== PC O-40:2 ==

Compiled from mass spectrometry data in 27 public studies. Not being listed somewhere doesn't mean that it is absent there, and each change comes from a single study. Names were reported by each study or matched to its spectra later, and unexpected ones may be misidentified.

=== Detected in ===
  blood serum (Homo sapiens)	4 studies
  blood serum (Mus musculus)	3 studies
  liver (Mus musculus)	3 studies
  C2C12 cells (Mus musculus)	2 studies
  blood plasma (Mus musculus)	2 studies
  blood serum (Rattus norvegicus)	2 studies
  blood serum (Bos taurus)	1 study
  HEK293 cells (Homo sapiens)	1 study
  melanoma xenograft tumor (Homo sapiens with Mus musculus)	1 study
  22Rv1 cells (Homo sapiens)	1 study
  induced pluripotent stem cells (Homo sapiens)	1 study
  pluripotent stem cells (Homo sapiens)	1 study
  definitive endoderm (Homo sapiens)	1 study
  anterior foregut endoderm (Homo sapiens)	1 study
  lung progenitor cells (Homo sapiens)	1 study
  brain organoids (Homo sapiens)	1 study
  HepG2 cells (Homo sapiens)	1 study
  prostate cell lines (Homo sapiens)	1 study
  HCT116 spheroids (Homo sapiens)	1 study
  HT-29 spheroids (Homo sapiens)	1 study
  blood plasma (Homo sapiens)	1 study
  feces (Homo sapiens)	1 study
  MIA PaCa-2 cells (Homo sapiens)	1 study
  frontal cortex (Homo sapiens)	1 study
  brain (Mus musculus)	1 study
  spinal cord (Mus musculus)	1 study
  lung (Mus musculus)	1 study
  CD8+ T cells (Mus musculus)	1 study
  blood serum (Oncorhynchus mykiss)	1 study
  blood plasma (Rattus norvegicus)	1 study

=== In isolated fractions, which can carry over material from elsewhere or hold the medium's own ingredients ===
  endometrial mesenchymal stem cells, culture medium (Homo sapiens)	1 study
  frontal cortex, extracellular vesicles (Homo sapiens)	1 study

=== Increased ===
  plasma of mice bearing WM3000 human melanoma xenografts | LCT-MCT ketogenic diet vs control diet | 1.5× (n=12)
  plasma of mice bearing WM3311 human melanoma xenografts | LCT-MCT ketogenic diet vs control diet | 1.6× (n=10)
  plasma of mice bearing WM47 human melanoma xenografts | LCT-MCT ketogenic diet vs control diet | 1.6× (n=7)

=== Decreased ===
  serum of Plp1-iCKO-Myrf mice | Sob-AM2 chow vs control chow in Cre-positive mice, 18 weeks after tamoxifen | 1.9× (n=8)
  brain of Plp1-iCKO-Myrf mice | Cre-positive (Myrf loss) vs Cre-negative, 12 weeks after tamoxifen | 2× (n=5)
  brain of Plp1-iCKO-Myrf mice | Cre-positive (Myrf loss) vs Cre-negative, 24 weeks after tamoxifen | 1.9× (n=4)
  activated OT-I CD8+ T cells from mice expanded in culture | phosphoethanolamine (1 day) vs control medium | 3.9× (n=5)
  activated OT-I CD8+ T cells from mice expanded in culture | phosphoethanolamine (3 days) vs control medium | 7× (n=5)
  activated OT-I CD8+ T cells from mice expanded in culture | phosphoethanolamine (5 days) vs control medium | 6.6× (n=5)
  spinal cord of Plp1-iCKO-Myrf mice | Cre-positive (Myrf loss) vs Cre-negative, 12 weeks after tamoxifen | 3× (n=5)
  spinal cord of Plp1-iCKO-Myrf mice | Cre-positive (Myrf loss) vs Cre-negative, 18 weeks after tamoxifen | 3.9× (n=8)
  spinal cord of Plp1-iCKO-Myrf mice | Cre-positive (Myrf loss) vs Cre-negative, 24 weeks after tamoxifen | 3.8× (n=3)